== Annexin (ANXA5) in Chlorocebus sabaeus ==

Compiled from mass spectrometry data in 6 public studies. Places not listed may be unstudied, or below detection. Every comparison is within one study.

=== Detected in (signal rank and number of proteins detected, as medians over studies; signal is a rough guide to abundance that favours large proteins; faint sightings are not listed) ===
Vero E6 cells (Chlorocebus sabaeus with Severe acute respiratory syndrome coronavirus 2)  no. 50 of 4300 (5 studies, 41 to 220)
COS-7 cells  no. 88 of 7900 (1 study)
Vero E6 cells  no. 120 of 5100 (2 studies, 73 to 170)